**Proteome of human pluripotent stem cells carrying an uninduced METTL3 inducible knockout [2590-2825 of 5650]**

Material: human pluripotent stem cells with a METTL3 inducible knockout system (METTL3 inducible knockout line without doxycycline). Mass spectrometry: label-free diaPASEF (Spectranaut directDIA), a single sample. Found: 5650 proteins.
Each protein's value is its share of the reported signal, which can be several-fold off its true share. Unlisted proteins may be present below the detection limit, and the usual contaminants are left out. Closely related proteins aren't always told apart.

STEAP3 (Metalloreductase STEAP3) [Q658P3]: 59 ppm; CAMKV (CaM kinase-like vesicle-associated protein) [Q8NCB2]: 59 ppm; TMEM205 (Transmembrane protein 205) [Q6UW68]: 59 ppm; FN1 (Fibronectin) [P02751]: 59 ppm; MRPL20 (Large ribosomal subunit protein bL20m) [Q9BYC9]: 59 ppm; MTFP1 (Mitochondrial fission process protein 1) [Q9UDX5]: 59 ppm; KIAA1143 (Uncharacterized protein KIAA1143) [Q96AT1]: 59 ppm; ZW10 (Centromere/kinetochore protein zw10 homolog) [O43264]: 59 ppm; PICALM (Phosphatidylinositol-binding clathrin assembly protein) [Q13492]: 59 ppm; TFB2M (Dimethyladenosine transferase 2, mitochondrial) [Q9H5Q4]: 59 ppm; MVD (Diphosphomevalonate decarboxylase) [P53602]: 59 ppm; TOR1AIP2 (Torsin-1A-interacting protein 2) [Q8NFQ8]: 59 ppm; ZC3H11A (Zinc finger CCCH domain-containing protein 11A) [O75152]: 59 ppm; C9orf78 (Splicing factor C9orf78) [Q9NZ63]: 59 ppm; SCAMP3 (Secretory carrier-associated membrane protein 3) [O14828]: 59 ppm; LAMTOR5 (Ragulator complex protein LAMTOR5) [O43504]: 59 ppm; GALM (Galactose mutarotase) [Q96C23]: 59 ppm; ELP2 (Elongator complex protein 2) [Q6IA86]: 59 ppm; MRPS18A (Large ribosomal subunit protein mL66) [Q9NVS2]: 58 ppm; PRKRA (Interferon-inducible double-stranded RNA-dependent protein kinase activator A) [O75569]: 58 ppm; ASH2L (Set1/Ash2 histone methyltransferase complex subunit ASH2) [Q9UBL3]: 58 ppm; PLEKHA5 (Pleckstrin homology domain-containing family A member 5) [Q9HAU0]: 58 ppm; RNF2 (E3 ubiquitin-protein ligase RING2) [Q99496]: 58 ppm; CNOT9 (CCR4-NOT transcription complex subunit 9) [Q92600]: 58 ppm; WDR89 (WD repeat-containing protein 89) [Q96FK6]: 58 ppm; RAMAC (RNA guanine-N7 methyltransferase activating subunit) [Q9BTL3]: 58 ppm; STAU2 (Double-stranded RNA-binding protein Staufen homolog 2) [Q9NUL3]: 58 ppm; ARIH1 (E3 ubiquitin-protein ligase ARIH1) [Q9Y4X5]: 58 ppm.
ACP2 (Lysosomal acid phosphatase) [P11117]: 58 ppm; PTPN2 (Tyrosine-protein phosphatase non-receptor type 2) [P17706]: 58 ppm; POLD3 (DNA polymerase delta subunit 3) [Q15054]: 58 ppm; NUP188 (Nucleoporin NUP188) [Q5SRE5]: 58 ppm; SHMT1 (Serine hydroxymethyltransferase, cytosolic) [P34896]: 58 ppm; TMEM230 (Transmembrane protein 230) [Q96A57]: 58 ppm; TAF7 (Transcription initiation factor TFIID subunit 7) [Q15545]: 58 ppm; CAAP1 (Caspase activity and apoptosis inhibitor 1) [Q9H8G2]: 58 ppm; RDH13 (Retinol dehydrogenase 13) [Q8NBN7]: 58 ppm; ITSN1 (Intersectin-1) [Q15811]: 57 ppm; WFS1 (Wolframin) [O76024]: 57 ppm; NDUFC2 (NADH dehydrogenase [ubiquinone] 1 subunit C2) [O95298]: 57 ppm; SMARCC2 (SWI/SNF complex subunit SMARCC2) [Q8TAQ2]: 57 ppm; GLB1 (Beta-galactosidase) [P16278]: 57 ppm; SLC4A1AP (Kanadaptin) [Q9BWU0]: 57 ppm; DNAJC2 (DnaJ homolog subfamily C member 2) [Q99543]: 57 ppm; EMC8 (ER membrane protein complex subunit 8) [O43402]: 57 ppm; DDAH1 (N(G),N(G)-dimethylarginine dimethylaminohydrolase 1) [O94760]: 57 ppm; PHF23 (PHD finger protein 23) [Q9BUL5]: 57 ppm; ECI2 (Enoyl-CoA delta isomerase 2) [O75521]: 57 ppm; GNL2 (Nucleolar GTP-binding protein 2) [Q13823]: 57 ppm; MRPS25 (Small ribosomal subunit protein mS25) [P82663]: 57 ppm; ARAP1 (Arf-GAP with Rho-GAP domain, ANK repeat and PH domain-containing protein 1) [Q96P48]: 57 ppm; SIAE (Sialate O-acetylesterase) [Q9HAT2]: 57 ppm; POP7 (Ribonuclease P protein subunit p20) [O75817]: 57 ppm; DPM3 (Dolichol-phosphate mannosyltransferase subunit 3) [Q9P2X0]: 57 ppm; DHODH (Dihydroorotate dehydrogenase (quinone), mitochondrial) [Q02127]: 57 ppm; BAG4 (BAG family molecular chaperone regulator 4) [O95429]: 57 ppm.
ECHDC1 (Ethylmalonyl-CoA decarboxylase) [Q9NTX5]: 57 ppm; NUCB2 (Nucleobindin-2) [P80303]: 57 ppm; TRMT1L (tRNA (guanine(27)-N(2))-dimethyltransferase) [Q7Z2T5]: 57 ppm; CTSZ (Cathepsin Z) [Q9UBR2]: 57 ppm; MRPS11 (Small ribosomal subunit protein uS11m) [P82912]: 57 ppm; GABPA (GA-binding protein alpha chain) [Q06546]: 57 ppm; SUGP2 (SURP and G-patch domain-containing protein 2) [Q8IX01]: 56 ppm; TELO2 (Telomere length regulation protein TEL2 homolog) [Q9Y4R8]: 56 ppm; ALAD (Delta-aminolevulinic acid dehydratase) [P13716]: 56 ppm; SNX17 (Sorting nexin-17) [Q15036]: 56 ppm; MOB4 (MOB-like protein phocein) [Q9Y3A3]: 56 ppm; VIRMA (Protein virilizer homolog) [Q69YN4]: 56 ppm; NOP14 (Nucleolar protein 14) [P78316]: 56 ppm; GINS1 (DNA replication complex GINS protein PSF1) [Q14691]: 56 ppm; ACOX1 (Peroxisomal acyl-coenzyme A oxidase 1) [Q15067]: 56 ppm; LUZP1 (Leucine zipper protein 1) [Q86V48]: 56 ppm; DHX33 (ATP-dependent RNA helicase DHX33) [Q9H6R0]: 56 ppm; NIT1 (Deaminated glutathione amidase) [Q86X76]: 56 ppm; THOC5 (THO complex subunit 5) [Q13769]: 56 ppm; YIPF4 (Protein YIPF4) [Q9BSR8]: 56 ppm; METTL1 (tRNA (guanine-N(7)-)-methyltransferase) [Q9UBP6]: 56 ppm; AK1 (Adenylate kinase isoenzyme 1) [P00568]: 56 ppm; VPS45 (Vacuolar protein sorting-associated protein 45) [Q9NRW7]: 56 ppm; RSL24D1 (Probable ribosome biogenesis protein RLP24) [Q9UHA3]: 56 ppm; GPN3 (GPN-loop GTPase 3) [Q9UHW5]: 56 ppm; EFR3A (Protein EFR3 homolog A) [Q14156]: 56 ppm; FGD4 (FYVE, RhoGEF and PH domain-containing protein 4) [Q96M96]: 56 ppm; UBE2Q1 (Ubiquitin-conjugating enzyme E2 Q1) [Q7Z7E8]: 56 ppm.
PYGL (Glycogen phosphorylase, liver form) [P06737]: 56 ppm; PDCD2L (Programmed cell death protein 2-like) [Q9BRP1]: 56 ppm; PRPSAP1 (Phosphoribosyl pyrophosphate synthase-associated protein 1) [Q14558]: 56 ppm; CDC34 (Ubiquitin-conjugating enzyme E2 R1) [P49427]: 56 ppm; NIBAN2 (Protein Niban 2) [Q96TA1]: 56 ppm; GEMIN2 (Gem-associated protein 2) [O14893]: 56 ppm; TMTC3 (Protein O-mannosyl-transferase TMTC3) [Q6ZXV5]: 56 ppm; JARID2 (Protein Jumonji) [Q92833]: 56 ppm; HGH1 (Protein HGH1 homolog) [Q9BTY7]: 56 ppm; EPS15L1 (Epidermal growth factor receptor substrate 15-like 1) [Q9UBC2]: 56 ppm; SH3GLB1 (Endophilin-B1) [Q9Y371]: 55 ppm; HSDL1 (Inactive hydroxysteroid dehydrogenase-like protein 1) [Q3SXM5]: 55 ppm; PLOD1 (Procollagen-lysine,2-oxoglutarate 5-dioxygenase 1) [Q02809]: 55 ppm; NPTN (Neuroplastin) [Q9Y639]: 55 ppm; STRN3 (Striatin-3) [Q13033]: 55 ppm; PAAF1 (Proteasomal ATPase-associated factor 1) [Q9BRP4]: 55 ppm; HDHD2 (Haloacid dehalogenase-like hydrolase domain-containing protein 2) [Q9H0R4]: 55 ppm; MGAT1 (Alpha-1,3-mannosyl-glycoprotein 2-beta-N-acetylglucosaminyltransferase) [P26572]: 55 ppm; THAP11 (THAP domain-containing protein 11) [Q96EK4]: 55 ppm; ERBB2 (Receptor tyrosine-protein kinase erbB-2) [P04626]: 55 ppm; EXOC4 (Exocyst complex component 4) [Q96A65]: 55 ppm; MYO1C (Unconventional myosin-Ic) [O00159]: 55 ppm; NDUFA2 (NADH dehydrogenase [ubiquinone] 1 alpha subcomplex subunit 2) [O43678]: 55 ppm; LEMD3 (Inner nuclear membrane protein Man1) [Q9Y2U8]: 55 ppm; AIF1L (Allograft inflammatory factor 1-like) [Q9BQI0]: 55 ppm; GPX8 (Probable glutathione peroxidase 8) [Q8TED1]: 55 ppm; MAP4K4 (Mitogen-activated protein kinase kinase kinase kinase 4) [O95819]: 55 ppm; ZNF462 (Zinc finger protein 462) [Q96JM2]: 55 ppm.
UBQLN2 (Ubiquilin-2) [Q9UHD9]: 55 ppm; YEATS4 (YEATS domain-containing protein 4) [O95619]: 55 ppm; ANKZF1 (tRNA endonuclease ANKZF1) [Q9H8Y5]: 55 ppm; SCAF8 (SR-related and CTD-associated factor 8) [Q9UPN6]: 55 ppm; DCLK1 (Serine/threonine-protein kinase DCLK1) [O15075]: 55 ppm; PSME3IP1 (PSME3-interacting protein) [Q9GZU8]: 55 ppm; RBM42 (RNA-binding protein 42) [Q9BTD8]: 55 ppm; TAF9B (Transcription initiation factor TFIID subunit 9B) [Q9HBM6]: 55 ppm; TIMM9 (Mitochondrial import inner membrane translocase subunit Tim9) [Q9Y5J7]: 55 ppm; SBDS (Ribosome maturation protein SBDS) [Q9Y3A5]: 54 ppm; NCEH1 (Neutral cholesterol ester hydrolase 1) [Q6PIU2]: 54 ppm; LARP4B (La-related protein 4B) [Q92615]: 54 ppm; VAMP3 (Vesicle-associated membrane protein 3) [Q15836]: 54 ppm; UBE2H (Ubiquitin-conjugating enzyme E2 H) [P62256]: 54 ppm; FGF2 (Fibroblast growth factor 2) [P09038]: 54 ppm; UBL4A (Ubiquitin-like protein 4A) [P11441]: 54 ppm; MRPS21 (Small ribosomal subunit protein bS21m) [P82921]: 54 ppm; GID8 (Glucose-induced degradation protein 8 homolog) [Q9NWU2]: 54 ppm; THYN1 (Thymocyte nuclear protein 1) [Q9P016]: 54 ppm; AP1M2 (AP-1 complex subunit mu-2) [Q9Y6Q5]: 54 ppm; NIPSNAP3A (Protein NipSnap homolog 3A) [Q9UFN0]: 54 ppm; MCAT (Malonyl-CoA-acyl carrier protein transacylase, mitochondrial) [Q8IVS2]: 54 ppm; PTK7 (Inactive tyrosine-protein kinase 7) [Q13308]: 54 ppm; TOR1A (Torsin-1A) [O14656]: 54 ppm; HINT2 (Adenosine 5'-monophosphoramidase HINT2) [Q9BX68]: 54 ppm; POLR3G (DNA-directed RNA polymerase III subunit RPC7) [O15318]: 54 ppm; PEA15 (Astrocytic phosphoprotein PEA-15) [Q15121]: 54 ppm; CGGBP1 (CGG triplet repeat-binding protein 1) [Q9UFW8]: 54 ppm.
MACF1 (Microtubule-actin cross-linking factor 1, isoforms 1/2/3/4/5) [Q9UPN3]: 54 ppm; PIP4K2C (Phosphatidylinositol 5-phosphate 4-kinase type-2 gamma) [Q8TBX8]: 54 ppm; ANAPC4 (Anaphase-promoting complex subunit 4) [Q9UJX5]: 53 ppm; ISG15 (Ubiquitin-like protein ISG15) [P05161]: 53 ppm; KRI1 (Protein KRI1 homolog) [Q8N9T8]: 53 ppm; STRIP1 (Striatin-interacting protein 1) [Q5VSL9]: 53 ppm; PMVK (Phosphomevalonate kinase) [Q15126]: 53 ppm; HAX1 (HCLS1-associated protein X-1) [O00165]: 53 ppm; ITGB5 (Integrin beta-5) [P18084]: 53 ppm; MRPL40 (Large ribosomal subunit protein mL40) [Q9NQ50]: 53 ppm; SDHC (Succinate dehydrogenase cytochrome b560 subunit, mitochondrial) [Q99643]: 53 ppm; AKAP1 (A-kinase anchor protein 1, mitochondrial) [Q92667]: 53 ppm; CDC40 (Pre-mRNA-processing factor 17) [O60508]: 53 ppm; MAP2K4 (Dual specificity mitogen-activated protein kinase kinase 4) [P45985]: 53 ppm; SFXN3 (Sideroflexin-3) [Q9BWM7]: 53 ppm; NRBP1 (Nuclear receptor-binding protein) [Q9UHY1]: 53 ppm; EHD4 (EH domain-containing protein 4) [Q9H223]: 53 ppm; CTDP1 (RNA polymerase II subunit A C-terminal domain phosphatase) [Q9Y5B0]: 53 ppm; CMSS1 (Protein CMSS1) [Q9BQ75]: 53 ppm; GPKOW (G-patch domain and KOW motifs-containing protein) [Q92917]: 53 ppm; USP8 (Ubiquitin carboxyl-terminal hydrolase 8) [P40818]: 53 ppm; UBE4A (Ubiquitin conjugation factor E4 A) [Q14139]: 53 ppm; PDPR (Pyruvate dehydrogenase phosphatase regulatory subunit, mitochondrial) [Q8NCN5]: 53 ppm; FZD7 (Frizzled-7) [O75084]: 53 ppm; ALDH16A1 (Aldehyde dehydrogenase family 16 member A1) [Q8IZ83]: 53 ppm; PRKCD (Protein kinase C delta type) [Q05655]: 53 ppm; PSMG3 (Proteasome assembly chaperone 3) [Q9BT73]: 53 ppm; MDC1 (Mediator of DNA damage checkpoint protein 1) [Q14676]: 53 ppm.
NFS1 (Cysteine desulfurase) [Q9Y697]: 53 ppm; AK6 (Adenylate kinase isoenzyme 6) [Q9Y3D8]: 53 ppm; ADPRS (ADP-ribosylhydrolase ARH3) [Q9NX46]: 53 ppm; MRPL54 (Large ribosomal subunit protein mL54) [Q6P161]: 53 ppm; DDX49 (Probable ATP-dependent RNA helicase DDX49) [Q9Y6V7]: 53 ppm; UBE4B (Ubiquitin conjugation factor E4 B) [O95155]: 53 ppm; NDUFA6 (NADH dehydrogenase [ubiquinone] 1 alpha subcomplex subunit 6) [P56556]: 53 ppm; UQCR10 (Cytochrome b-c1 complex subunit 9) [Q9UDW1]: 53 ppm; GMDS (GDP-mannose 4,6 dehydratase) [O60547]: 53 ppm; DNAJC10 (DnaJ homolog subfamily C member 10) [Q8IXB1]: 53 ppm; INTS3 (Integrator complex subunit 3) [Q68E01]: 52 ppm; TMA16 (Translation machinery-associated protein 16) [Q96EY4]: 52 ppm; MRPL28 (Large ribosomal subunit protein bL28m) [Q13084]: 52 ppm; WDR55 (WD repeat-containing protein 55) [Q9H6Y2]: 52 ppm; CBL (E3 ubiquitin-protein ligase CBL) [P22681]: 52 ppm; MYH14 (Myosin-14) [Q7Z406]: 52 ppm; OSBPL8 (Oxysterol-binding protein-related protein 8) [Q9BZF1]: 52 ppm; POM121C (Nuclear envelope pore membrane protein POM 121C) [A8CG34]: 52 ppm; RFT1 (Man(5)GlcNAc(2)-PP-dolichol translocation protein RFT1) [Q96AA3]: 52 ppm; UBE2T (Ubiquitin-conjugating enzyme E2 T) [Q9NPD8]: 52 ppm; ATF7IP (Activating transcription factor 7-interacting protein 1) [Q6VMQ6]: 52 ppm; EMC10 (ER membrane protein complex subunit 10) [Q5UCC4]: 52 ppm; LMAN2L (VIP36-like protein) [Q9H0V9]: 52 ppm; USP48 (Ubiquitin carboxyl-terminal hydrolase 48) [Q86UV5]: 52 ppm; PAK4 (Serine/threonine-protein kinase PAK 4) [O96013]: 52 ppm; MAPK14 (Mitogen-activated protein kinase 14) [Q16539]: 52 ppm; GAP43 (Neuromodulin) [P17677]: 52 ppm; ITPK1 (Inositol-tetrakisphosphate 1-kinase) [Q13572]: 52 ppm.
RNGTT (mRNA-capping enzyme) [O60942]: 52 ppm; PACSIN3 (Protein kinase C and casein kinase substrate in neurons protein 3) [Q9UKS6]: 52 ppm; CDCA8 (Borealin) [Q53HL2]: 52 ppm; CDC123 (Translation initiation factor eIF2 assembly protein) [O75794]: 52 ppm; AAMDC (Mth938 domain-containing protein) [Q9H7C9]: 52 ppm; CTTNBP2NL (CTTNBP2 N-terminal-like protein) [Q9P2B4]: 52 ppm; PRKCI (Protein kinase C iota type) [P41743]: 52 ppm; AGO2 (Protein argonaute-2) [Q9UKV8]: 52 ppm; MNAT1 (CDK-activating kinase assembly factor MAT1) [P51948]: 52 ppm; THUMPD3 (tRNA (guanine(6)-N(2))-methyltransferase THUMP3) [Q9BV44]: 52 ppm; ORC2 (Origin recognition complex subunit 2) [Q13416]: 52 ppm; MRFAP1 (MORF4 family-associated protein 1) [Q9Y605]: 52 ppm; DLGAP5 (Disks large-associated protein 5) [Q15398]: 52 ppm; CEP170 (Centrosomal protein of 170 kDa) [Q5SW79]: 52 ppm; MIS18A (Protein Mis18-alpha) [Q9NYP9]: 51 ppm; LTV1 (Protein LTV1 homolog) [Q96GA3]: 51 ppm; HMGN5 (High mobility group nucleosome-binding domain-containing protein 5) [P82970]: 51 ppm; UPF3B (Regulator of nonsense transcripts 3B) [Q9BZI7]: 51 ppm; TOR1B (Torsin-1B) [O14657]: 51 ppm; LANCL1 (Glutathione S-transferase LANCL1) [O43813]: 51 ppm; RAB6B (Ras-related protein Rab-6B) [Q9NRW1]: 51 ppm; CPSF4 (Cleavage and polyadenylation specificity factor subunit 4) [O95639]: 51 ppm; SAAL1 (Protein SAAL1) [Q96ER3]: 51 ppm; ADI1 (Acireductone dioxygenase) [Q9BV57]: 51 ppm; TMT1A (Thiol S-methyltransferase TMT1A) [Q9H8H3]: 51 ppm; HMGA2 (High mobility group protein HMGI-C) [P52926]: 51 ppm; NT5C2 (Cytosolic purine 5'-nucleotidase) [P49902]: 51 ppm; AURKA (Aurora kinase A) [O14965]: 51 ppm.
HLA-B (HLA class I histocompatibility antigen, B alpha chain) [P01889]: 51 ppm; PC (Pyruvate carboxylase, mitochondrial) [P11498]: 51 ppm; ANKRD17 (Ankyrin repeat domain-containing protein 17) [O75179]: 51 ppm; TRIM26 (Tripartite motif-containing protein 26) [Q12899]: 51 ppm; IGFBP2 (Insulin-like growth factor-binding protein 2) [P18065]: 51 ppm; CLP1 (Polyribonucleotide 5'-hydroxyl-kinase Clp1) [Q92989]: 51 ppm; HDGFL3 (Hepatoma-derived growth factor-related protein 3) [Q9Y3E1]: 51 ppm; SFN (14-3-3 protein sigma) [P31947]: 51 ppm; MPG (DNA-3-methyladenine glycosylase) [P29372]: 51 ppm; ATP6V1F (V-type proton ATPase subunit F) [Q16864]: 51 ppm; PIAS4 (E3 SUMO-protein ligase PIAS4) [Q8N2W9]: 51 ppm; CHAF1A (Chromatin assembly factor 1 subunit A) [Q13111]: 51 ppm.